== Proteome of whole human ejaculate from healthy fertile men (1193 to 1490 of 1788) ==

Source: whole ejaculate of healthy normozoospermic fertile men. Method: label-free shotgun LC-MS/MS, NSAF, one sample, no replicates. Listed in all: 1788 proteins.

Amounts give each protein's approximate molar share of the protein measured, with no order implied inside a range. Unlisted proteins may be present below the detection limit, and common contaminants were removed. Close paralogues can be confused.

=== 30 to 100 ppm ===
{"gene": "A0A087WY82", "description": "Junctional adhesion molecule 1 (A0A087WY82_HUMAN)"}
{"gene": "A0A087WZ15", "description": "Adenylyl cyclase-associated protein (A0A087WZ15_HUMAN)"}
{"gene": "A0A087X1G7", "description": "Selenoprotein F (A0A087X1G7_HUMAN)"}
{"gene": "A0A087X1Z2", "description": "EF-hand domain-containing protein D1 (A0A087X1Z2_HUMAN)"}
{"gene": "A0A1B0GUL7", "description": "Protein kinase domain-containing protein (A0A1B0GUL7_HUMAN)"}
{"gene": "A0A1W2PQD2", "description": "Ataxin-10 (A0A1W2PQD2_HUMAN)"}
{"gene": "A0A1W2PR83", "description": "Dihydrolipoyl dehydrogenase, mitochondrial (A0A1W2PR83_HUMAN)"}
{"gene": "A0A2R8Y4N4", "description": "Tubulin-specific chaperone E (A0A2R8Y4N4_HUMAN)"}
{"gene": "A0A3B3ISG8", "description": "Ricin B-type lectin domain-containing protein (A0A3B3ISG8_HUMAN)"}
{"gene": "A0A804HJ09", "description": "Desmoglein-2 (Fragment) (A0A804HJ09_HUMAN)"}
{"gene": "A4GALT", "description": "Lactosylceramide 4-alpha-galactosyltransferase"}
{"gene": "AARSD1", "description": "Alanyl-tRNA-editing protein Aarsd1 (K7N799_HUMAN)"}
{"gene": "ABHD17B", "description": "Alpha/beta hydrolase domain-containing protein 17B"}
{"gene": "ACAA2", "description": "3-ketoacyl-CoA thiolase, mitochondrial (A0A0B4J2A4_HUMAN)"}
{"gene": "ACSBG2", "description": "Long-chain-fatty-acid--CoA ligase ACSBG2"}
{"gene": "ACTL7A", "description": "Actin-like protein 7A"}
{"gene": "ADAM15", "description": "Disintegrin and metalloproteinase domain-containing protein 15"}
{"gene": "ADGRG1", "description": "Adhesion G-protein coupled receptor G1 (Fragment) (A0A5F9ZH94_HUMAN)"}
{"gene": "ADH1A", "description": "Alcohol dehydrogenase 1A"}
{"gene": "ADPRS", "description": "ADP-ribosylhydrolase ARH3"}
{"gene": "ADSS2", "description": "Adenylosuccinate synthetase isozyme 2"}
{"gene": "AGRP", "description": "Agouti-related protein"}
{"gene": "AHCYL1", "description": "S-adenosylhomocysteine hydrolase-like protein 1"}
{"gene": "AHCYL2", "description": "Adenosylhomocysteinase 3 (Fragment) (H0Y8B3_HUMAN)"}
{"gene": "AK5", "description": "Adenylate kinase isoenzyme 5"}
{"gene": "AK8", "description": "Adenylate kinase 8"}
{"gene": "AKR1B15", "description": "Aldo-keto reductase family 1 member B15"}
{"gene": "ANOS1", "description": "Anosmin-1"}
{"gene": "AP1G1", "description": "AP-1 complex subunit gamma-1"}
{"gene": "AP1S2", "description": "AP complex subunit sigma (A0A5F9ZHW1_HUMAN)"}
{"gene": "AP2A2", "description": "AP-2 complex subunit alpha-2 (Fragment) (A0A0G2JS82_HUMAN)"}
{"gene": "ARFIP1", "description": "Arfaptin-1"}
{"gene": "ARRB1", "description": "Beta-arrestin-1 (Fragment) (E9PM35_HUMAN)"}
{"gene": "ASL", "description": "Argininosuccinate lyase (F8W943_HUMAN)"}
{"gene": "ASMTL", "description": "Probable bifunctional dTTP/UTP pyrophosphatase/methyltransferase protein"}
{"gene": "ATG4B", "description": "Cysteine protease ATG4B"}
{"gene": "ATL3", "description": "Atlastin-3 (F5H6I7_HUMAN)"}
{"gene": "ATP6V1C1", "description": "V-type proton ATPase subunit C 1"}
{"gene": "ATP6V1F", "description": "V-type proton ATPase subunit F"}
{"gene": "ATP9A", "description": "Probable phospholipid-transporting ATPase IIA"}
{"gene": "ATRN", "description": "Attractin"}
{"gene": "AZU1", "description": "Azurocidin"}
{"gene": "B3GNT9", "description": "UDP-GlcNAc:betaGal beta-1,3-N-acetylglucosaminyltransferase 9"}
{"gene": "B4DP62", "description": "Solute carrier family 25 (Mitochondrial carrier citrate transporter), member 1, isoform CRA_b (B4DP62_HUMAN)"}
{"gene": "B4GALT5", "description": "Beta-1,4-galactosyltransferase 5"}
{"gene": "BAIAP2L1", "description": "BAR/IMD domain-containing adapter protein 2-like 1"}
{"gene": "BCHE", "description": "Carboxylic ester hydrolase (F8WEX7_HUMAN)"}
{"gene": "BDH2", "description": "Dehydrogenase/reductase SDR family member 6"}
{"gene": "BGN", "description": "Biglycan"}
{"gene": "BIN1", "description": "Myc box-dependent-interacting protein 1"}
{"gene": "BOLA2-SMG1P6", "description": "BOLA2-SMG1P6 readthrough (Fragment) (H3BVE0_HUMAN)"}
{"gene": "C1orf202", "description": "Uncharacterized protein C1orf202"}
{"gene": "C4B_2", "description": "Complement C4-B (A0A0G2JL54_HUMAN)"}
{"gene": "CAMK1", "description": "Calcium/calmodulin-dependent protein kinase type 1"}
{"gene": "CARHSP1", "description": "Calcium-regulated heat-stable protein 1"}
{"gene": "CAT", "description": "Catalase"}
{"gene": "CCDC188", "description": "Coiled-coil domain-containing protein 188"}
{"gene": "CFAP161", "description": "Cilia- and flagella-associated protein 161"}
{"gene": "CFAP410", "description": "Cilia- and flagella-associated protein 410"}
{"gene": "CHGB", "description": "Secretogranin-1"}
{"gene": "CHMP5", "description": "Charged multivesicular body protein 5"}
{"gene": "CHST11", "description": "Carbohydrate sulfotransferase 11"}
{"gene": "CHST14", "description": "Carbohydrate sulfotransferase (H0YN65_HUMAN)"}
{"gene": "CIAO1", "description": "Probable cytosolic iron-sulfur protein assembly protein CIAO1"}
{"gene": "CIAO2A", "description": "Cytosolic iron-sulfur assembly component 2A (H0YKV4_HUMAN)"}
{"gene": "CIMAP1B", "description": "Ciliary microtubule associated protein 1B"}
{"gene": "CKM", "description": "Creatine kinase M-type"}
{"gene": "CKMT1A", "description": "Creatine kinase U-type, mitochondrial"}
{"gene": "CLXN", "description": "Calaxin"}
{"gene": "CNTNAP2", "description": "Contactin-associated protein-like 2"}
{"gene": "COL9A1", "description": "Collagen alpha-1(IX) chain"}
{"gene": "COPA", "description": "Coatomer subunit alpha (A0A3B3IS84_HUMAN)"}
{"gene": "COPE", "description": "Coatomer subunit epsilon"}
{"gene": "COPG2", "description": "Coatomer subunit gamma-2"}
{"gene": "COPS7A", "description": "COP9 signalosome complex subunit 7a (Fragment) (F5GYF7_HUMAN)"}
{"gene": "CPD", "description": "Carboxypeptidase D"}
{"gene": "CPNE4", "description": "Copine-4"}
{"gene": "CPO", "description": "Carboxypeptidase O"}
{"gene": "CPPED1", "description": "Serine/threonine-protein phosphatase CPPED1"}
{"gene": "CPT1B", "description": "Carnitine O-palmitoyltransferase 1, muscle isoform"}
{"gene": "CRACR2A", "description": "EF-hand calcium-binding domain-containing protein 4B"}
{"gene": "CRAT", "description": "Carnitine O-acetyltransferase (A0A7P0TAR1_HUMAN)"}
{"gene": "CRKL", "description": "Crk-like protein"}
{"gene": "CSK", "description": "Tyrosine-protein kinase CSK"}
{"gene": "CYFIP1", "description": "Cytoplasmic FMR1-interacting protein 1"}
{"gene": "CYFIP2", "description": "Cytoplasmic FMR1-interacting protein 2"}
{"gene": "CYLC2", "description": "Cylicin-2"}
{"gene": "CYRIB", "description": "CYFIP-related Rac1 interactor B"}
{"gene": "DAG1", "description": "Dystroglycan 1"}
{"gene": "DBNL", "description": "Drebrin-like protein (B4DDD6_HUMAN)"}
{"gene": "DDR1", "description": "Epithelial discoidin domain-containing receptor 1"}
{"gene": "DEFB106A", "description": "Beta-defensin 106"}
{"gene": "DNAJA1", "description": "DnaJ homolog subfamily A member 1"}
{"gene": "DNAJB4", "description": "DnaJ homolog subfamily B member 4"}
{"gene": "DNM2", "description": "Dynamin-2"}
{"gene": "DPY19L1", "description": "Probable C-mannosyltransferase DPY19L1 (A0A1B0GW05_HUMAN)"}
{"gene": "ECI1", "description": "Enoyl-CoA delta isomerase 1, mitochondrial"}
{"gene": "EDIL3", "description": "EGF-like repeat and discoidin I-like domain-containing protein 3"}
{"gene": "EIF2B2", "description": "Translation initiation factor eIF2B subunit beta"}
{"gene": "EIF3A", "description": "Eukaryotic translation initiation factor 3 subunit A"}
{"gene": "EIF3D", "description": "Eukaryotic translation initiation factor 3 subunit D"}
{"gene": "EIF5", "description": "Eukaryotic translation initiation factor 5"}
{"gene": "ELANE", "description": "Neutrophil elastase"}
{"gene": "ENDOD1", "description": "Endonuclease domain-containing 1 protein"}
{"gene": "EQTN", "description": "Equatorin"}
{"gene": "ERGIC1", "description": "Endoplasmic reticulum-Golgi intermediate compartment protein 1"}
{"gene": "EXTL2", "description": "Exostosin-like 2"}
{"gene": "FAF2", "description": "FAS-associated factor 2"}
{"gene": "FKBP5", "description": "Peptidyl-prolyl cis-trans isomerase FKBP5"}
{"gene": "FMR1NB", "description": "FMR1 neighbor protein"}
{"gene": "FNDC8", "description": "Fibronectin type III domain-containing protein 8"}
{"gene": "FNTB", "description": "Protein farnesyltransferase subunit beta"}
{"gene": "FSCN3", "description": "Fascin-3"}
{"gene": "FYN", "description": "Tyrosine-protein kinase Fyn"}
{"gene": "GALNT2", "description": "Polypeptide N-acetylgalactosaminyltransferase 2"}
{"gene": "GARIN4", "description": "Golgi-associated RAB2 interactor protein 4"}
{"gene": "GART", "description": "Trifunctional purine biosynthetic protein adenosine-3"}
{"gene": "GFUS", "description": "GDP-L-fucose synthase (Fragment) (A0A0J9YX13_HUMAN)"}
{"gene": "GID8", "description": "Glucose-induced degradation protein 8 homolog"}
{"gene": "GLB1L", "description": "Beta-galactosidase-1-like protein"}
{"gene": "GNA14", "description": "Guanine nucleotide-binding protein subunit alpha-14"}
{"gene": "GNL1", "description": "Guanine nucleotide-binding protein-like 1 (Fragment) (A0A140T8Y2_HUMAN)"}
{"gene": "GPC6", "description": "Glypican-6"}
{"gene": "GPRC5B", "description": "G-protein coupled receptor family C group 5 member B"}
{"gene": "GRN", "description": "Progranulin (K7EQ05_HUMAN)"}
{"gene": "GXYLT1", "description": "Glucoside xylosyltransferase 1"}
{"gene": "H0YJW9", "description": "Uncharacterized protein"}
{"gene": "HARS1", "description": "Histidine--tRNA ligase (A0A6Q8PF07_HUMAN)"}
{"gene": "HARS2", "description": "Histidine--tRNA ligase (B4DQ67_HUMAN)"}
{"gene": "HCK", "description": "Tyrosine-protein kinase (H0Y3C5_HUMAN)"}
{"gene": "HDAC11", "description": "Histone deacetylase 11 (B5MCQ6_HUMAN)"}
{"gene": "HID1", "description": "Protein HID1"}
{"gene": "HNMT", "description": "Histamine N-methyltransferase"}
{"gene": "HNRNPF", "description": "Heterogeneous nuclear ribonucleoprotein F"}
{"gene": "HSD17B12", "description": "Very-long-chain 3-oxoacyl-CoA reductase (A0A1B0GV93_HUMAN)"}
{"gene": "HSPBP1", "description": "Hsp70-binding protein 1"}
{"gene": "I3L4J1", "description": "Vesicle-fusing ATPase (Fragment) (I3L4J1_HUMAN)"}
{"gene": "IFI30", "description": "Gamma-interferon-inducible lysosomal thiol reductase"}
{"gene": "IGHV3-15", "description": "Immunoglobulin heavy variable 3-15"}
{"gene": "IGHV3-30", "description": "Immunoglobulin heavy variable 3-30"}
{"gene": "IGHV3-53", "description": "Immunoglobulin heavy variable 3-53"}
{"gene": "IL1R1", "description": "Interleukin-1 receptor type 1 (B8ZZ73_HUMAN)"}
{"gene": "IL4I1", "description": "L-amino-acid oxidase"}
{"gene": "INHBB", "description": "Inhibin beta B chain"}
{"gene": "IRF6", "description": "Interferon regulatory factor 6"}
{"gene": "JAM3", "description": "Junctional adhesion molecule C"}
{"gene": "KATNAL2", "description": "Katanin p60 ATPase-containing subunit A-like 2 (Fragment) (K7EIJ8_HUMAN)"}
{"gene": "KIF5A", "description": "Kinesin-like protein (A0A6Q8PEZ8_HUMAN)"}
{"gene": "KIF5B", "description": "Kinesin-1 heavy chain"}
{"gene": "KNG1", "description": "Kininogen-1"}
{"gene": "KRT7", "description": "Keratin, type II cytoskeletal 7"}
{"gene": "LAMA5", "description": "Laminin subunit alpha-5"}
{"gene": "LAMC1", "description": "Laminin subunit gamma-1"}
{"gene": "LANCL2", "description": "LanC-like protein 2"}
{"gene": "LIFR", "description": "Leukemia inhibitory factor receptor"}
{"gene": "LIPI", "description": "Lipase member I (A0A087WZG8_HUMAN)"}
{"gene": "LPP", "description": "Lipoma-preferred partner (A0A087WZF1_HUMAN)"}
{"gene": "LRRC18", "description": "Leucine-rich repeat-containing protein 18"}
{"gene": "LRRC37B", "description": "Leucine-rich repeat-containing protein 37B (J3KTP0_HUMAN)"}
{"gene": "LRRC47", "description": "Leucine-rich repeat-containing protein 47"}
{"gene": "LY6K", "description": "Lymphocyte antigen 6K"}
{"gene": "LYPD3", "description": "Ly6/PLAUR domain-containing protein 3"}
{"gene": "MACROH2A1", "description": "Histone H2A (D6RCF2_HUMAN)"}
{"gene": "MAPK15", "description": "Mitogen-activated protein kinase 15"}
{"gene": "MAPRE1", "description": "Microtubule-associated protein RP/EB family member 1"}
{"gene": "MARS1", "description": "Methionine--tRNA ligase, cytoplasmic"}
{"gene": "MAT1A", "description": "S-adenosylmethionine synthase isoform type-1"}
{"gene": "MATN4", "description": "Matrilin-4 (A6NNA4_HUMAN)"}
{"gene": "MCFD2", "description": "Multiple coagulation factor deficiency protein 2"}
{"gene": "MESD", "description": "LRP chaperone MESD"}
{"gene": "METAP1", "description": "Methionine aminopeptidase 1"}
{"gene": "MGAM", "description": "Maltase-glucoamylase"}
{"gene": "MOCS2", "description": "Molybdopterin synthase catalytic subunit"}
{"gene": "MON2", "description": "Protein MON2 homolog (A0A286YFF8_HUMAN)"}
{"gene": "MPC1L", "description": "Mitochondrial pyruvate carrier 1-like protein"}
{"gene": "MPO", "description": "Myeloperoxidase"}
{"gene": "MRI1", "description": "Methylthioribose-1-phosphate isomerase"}
{"gene": "MSRA", "description": "Mitochondrial peptide methionine sulfoxide reductase"}
{"gene": "MXRA5", "description": "Matrix-remodeling-associated protein 5"}
{"gene": "MYH14", "description": "Myosin-14 (Fragment) (M0QY43_HUMAN)"}
{"gene": "NAAA", "description": "N-acylethanolamine-hydrolyzing acid amidase (B4DVL2_HUMAN)"}
{"gene": "NCKAP1", "description": "Nck-associated protein 1"}
{"gene": "NDUFA13", "description": "NADH dehydrogenase [ubiquinone] 1 alpha subcomplex subunit 13"}
{"gene": "NDUFS8", "description": "Complex I-23kD (Fragment) (E9PKH6_HUMAN)"}
{"gene": "NHERF1", "description": "Na(+)/H(+) exchange regulatory cofactor NHE-RF1"}
{"gene": "NHLRC2", "description": "NHL repeat-containing protein 2"}
{"gene": "NIBAN2", "description": "Protein Niban 2"}
{"gene": "NLK", "description": "Mitogen-activated protein kinase (Fragment) (H0YD75_HUMAN)"}
{"gene": "NRBP1", "description": "Nuclear receptor-binding protein (F8W6G1_HUMAN)"}
{"gene": "NTPCR", "description": "Cancer-related nucleoside-triphosphatase (Q5TDF0_HUMAN)"}
{"gene": "NUDT4", "description": "Diphosphoinositol polyphosphate phosphohydrolase 2"}
{"gene": "OGFOD3", "description": "2-oxoglutarate and iron-dependent oxygenase domain-containing protein 3"}
{"gene": "OXCT1", "description": "Succinyl-CoA:3-ketoacid coenzyme A transferase 1, mitochondrial"}
{"gene": "PABPC1L", "description": "Polyadenylate-binding protein 1-like"}
{"gene": "PABPC1L2A", "description": "Polyadenylate-binding protein 1-like 2"}
{"gene": "PBDC1", "description": "Protein PBDC1"}
{"gene": "PCSK1N", "description": "ProSAAS"}
{"gene": "PDGFRB", "description": "Platelet-derived growth factor receptor beta"}
{"gene": "PDHA1", "description": "Pyruvate dehydrogenase E1 component subunit alpha, somatic form, mitochondrial"}
{"gene": "PFDN1", "description": "Prefoldin subunit 1 (D6RGG5_HUMAN)"}
{"gene": "PFDN2", "description": "Prefoldin subunit 2"}
{"gene": "PGAM5", "description": "Serine/threonine-protein phosphatase PGAM5, mitochondrial (F5GXG4_HUMAN)"}
{"gene": "PGAP6", "description": "Post-GPI attachment to proteins factor 6"}
{"gene": "PGM2", "description": "Phosphopentomutase"}
{"gene": "PHYHD1", "description": "Phytanoyl-CoA dioxygenase domain-containing protein 1"}
{"gene": "PICALM", "description": "Phosphatidylinositol-binding clathrin assembly protein"}
{"gene": "PLBD1", "description": "Phospholipase B-like 1"}
{"gene": "PLCB3", "description": "1-phosphatidylinositol 4,5-bisphosphate phosphodiesterase beta-3"}
{"gene": "PLG", "description": "Plasminogen"}
{"gene": "PLOD2", "description": "Procollagen-lysine 5-dioxygenase (E7ETU9_HUMAN)"}
{"gene": "PLSCR2", "description": "Phospholipid scramblase 2"}
{"gene": "PPM1A", "description": "Protein phosphatase 1A"}
{"gene": "PPP3CB", "description": "Serine/threonine-protein phosphatase 2B catalytic subunit beta isoform"}
{"gene": "PPP3CC", "description": "Protein-serine/threonine phosphatase (Fragment) (H0YB02_HUMAN)"}
{"gene": "PPP4C", "description": "Serine/threonine-protein phosphatase (Fragment) (H3BTA2_HUMAN)"}
{"gene": "PPP5C", "description": "Serine/threonine-protein phosphatase (Fragment) (H0YDU8_HUMAN)"}
{"gene": "PRELP", "description": "Prolargin"}
{"gene": "PRKCD", "description": "Protein kinase C delta type"}
{"gene": "PRKCSH", "description": "Glucosidase 2 subunit beta (K7ELL7_HUMAN)"}
{"gene": "PRPSAP1", "description": "Phosphoribosyl pyrophosphate synthase-associated protein 1 (B4DP31_HUMAN)"}
{"gene": "PRRC1", "description": "Protein PRRC1"}
{"gene": "PRSS50", "description": "Probable threonine protease PRSS50"}
{"gene": "PSMD10", "description": "26S proteasome non-ATPase regulatory subunit 10 (B1AJY5_HUMAN)"}
{"gene": "PTER", "description": "N-acetyltaurine hydrolase"}
{"gene": "PTN", "description": "Pleiotrophin (C9JR52_HUMAN)"}
{"gene": "PUDP", "description": "Pseudouridine-5'-phosphatase"}
{"gene": "PYGM", "description": "Glycogen phosphorylase, muscle form"}
{"gene": "QPRT", "description": "Nicotinate-nucleotide pyrophosphorylase [carboxylating]"}
{"gene": "R4GNE8", "description": "Dipeptidyl peptidase 2 (Fragment) (R4GNE8_HUMAN)"}
{"gene": "RAB15", "description": "Ras-related protein Rab-15 (G3V196_HUMAN)"}
{"gene": "RAB22A", "description": "Ras-related protein Rab-22A"}
{"gene": "RAB29", "description": "Ras-related protein Rab-7L1"}
{"gene": "RAB32", "description": "Ras-related protein Rab-32"}
{"gene": "RAB39A", "description": "Ras-related protein Rab-39A"}
{"gene": "RAB39B", "description": "Ras-related protein Rab-39B"}
{"gene": "RAB4B", "description": "Ras-related protein Rab-4B (Fragment) (M0R0X1_HUMAN)"}
{"gene": "RAB9A", "description": "Ras-related protein Rab-9A"}
{"gene": "RAE1", "description": "Rae1 protein homolog (E9PPG9_HUMAN)"}
{"gene": "RBBP9", "description": "Serine hydrolase RBBP9"}
{"gene": "RCC1", "description": "Regulator of chromosome condensation"}
{"gene": "REEP6", "description": "Receptor expression-enhancing protein 6"}
{"gene": "RHOG", "description": "Rho-related GTP-binding protein RhoG"}
{"gene": "RO60", "description": "RNA-binding protein RO60"}
{"gene": "RP2", "description": "Protein XRP2"}
{"gene": "RPN1", "description": "Dolichyl-diphosphooligosaccharide--protein glycosyltransferase subunit 1"}
{"gene": "RTCA", "description": "RNA 3'-terminal phosphate cyclase"}
{"gene": "RTCB", "description": "RNA-splicing ligase RtcB homolog"}
{"gene": "RTN4RL1", "description": "Reticulon-4 receptor-like 1"}
{"gene": "RWDD1", "description": "RWD domain-containing protein 1"}
{"gene": "SAXO1", "description": "Stabilizer of axonemal microtubules 1 (F6S232_HUMAN)"}
{"gene": "SBSPON", "description": "Somatomedin-B and thrombospondin type-1 domain-containing protein"}
{"gene": "SDCBP2", "description": "Syntenin-2"}
{"gene": "SEC14L3", "description": "SEC14-like protein 3 (B5MC44_HUMAN)"}
{"gene": "SEMA3B", "description": "Semaphorin-3B"}
{"gene": "SERINC2", "description": "Serine incorporator 2"}
{"gene": "SERPINB1", "description": "Leukocyte elastase inhibitor"}
{"gene": "SERPINB5", "description": "Serpin B5"}
{"gene": "SEZ6L2", "description": "Seizure 6-like protein 2 (A0A087WYL5_HUMAN)"}
{"gene": "SFRP1", "description": "Secreted frizzled-related protein 1"}
{"gene": "SH3GL3", "description": "Endophilin-A3"}
{"gene": "SLC25A19", "description": "Mitochondrial thiamine pyrophosphate carrier"}
{"gene": "SLC9B2", "description": "Sodium/hydrogen exchanger 9B2 (D6R9P2_HUMAN)"}
{"gene": "SNAP91", "description": "Clathrin coat assembly protein AP180 (E5RHK9_HUMAN)"}
{"gene": "SND1", "description": "Staphylococcal nuclease domain-containing protein 1"}
{"gene": "SORT1", "description": "Sortilin"}
{"gene": "SPAG6", "description": "Sperm-associated antigen 6 (A0A0A0MRT8_HUMAN)"}
{"gene": "SPRYD7", "description": "SPRY domain-containing protein 7"}
{"gene": "SRPRA", "description": "Signal recognition particle receptor subunit alpha"}
{"gene": "SRPX", "description": "Sushi repeat-containing protein SRPX"}
{"gene": "ST6GALNAC4", "description": "Alpha-N-acetyl-neuraminyl-2,3-beta-galactosyl-1,3-N-acetyl-galactosaminide alpha-2,6-sialyltransferase (Fragment) (A6NJX0_HUMAN)"}
{"gene": "STOM", "description": "Stomatin"}
{"gene": "SYT1", "description": "Synaptotagmin (J3KQA0_HUMAN)"}
{"gene": "TARS1", "description": "Threonine--tRNA ligase 1, cytoplasmic"}
{"gene": "TC2N", "description": "Tandem C2 domains nuclear protein (Fragment) (H0YJ73_HUMAN)"}
{"gene": "TCN2", "description": "Transcobalamin-2 (B5MBX2_HUMAN)"}
{"gene": "TEKT1", "description": "Tektin-1"}
{"gene": "TEKTIP1", "description": "Tektin bundle-interacting protein 1"}
{"gene": "TGM2", "description": "Protein-glutamine gamma-glutamyltransferase 2"}
{"gene": "TKTL1", "description": "Transketolase-like protein 1"}
{"gene": "TKTL2", "description": "Transketolase-like protein 2"}
{"gene": "TMEM33", "description": "Transmembrane protein 33 (Fragment) (D6RAA6_HUMAN)"}
{"gene": "TMX4", "description": "Thioredoxin-related transmembrane protein 4"}
{"gene": "TOMM40", "description": "Mitochondrial import receptor subunit TOM40 homolog"}
{"gene": "TRAP1", "description": "Heat shock protein 75 kDa, mitochondrial (I3L0K7_HUMAN)"}
{"gene": "TRIP13", "description": "Pachytene checkpoint protein 2 homolog"}
{"gene": "TXNDC5", "description": "Thioredoxin domain-containing protein 5"}
{"gene": "UAP1", "description": "UDP-N-acetylhexosamine pyrophosphorylase"}
{"gene": "UAP1L1", "description": "UDP-N-acetylhexosamine pyrophosphorylase-like protein 1"}
{"gene": "UBE2R2", "description": "Ubiquitin-conjugating enzyme E2 R2"}
{"gene": "UBE2Z", "description": "Ubiquitin-conjugating enzyme E2 Z"}
{"gene": "UMPS", "description": "Uridine 5'-monophosphate synthase"}
{"gene": "UQCRFS1P1", "description": "Putative cytochrome b-c1 complex subunit Rieske-like protein 1"}
{"gene": "USO1", "description": "General vesicular transport factor p115"}
{"gene": "VAMP4", "description": "Vesicle-associated membrane protein 4"}
{"gene": "VAPB", "description": "Vesicle-associated membrane protein-associated protein B/C"}
{"gene": "WASF2", "description": "Actin-binding protein WASF2"}
{"gene": "XPO1", "description": "Exportin-1 (A0A7I2V2Y6_HUMAN)"}
{"gene": "XPO7", "description": "Exportin-7 (E7ESC6_HUMAN)"}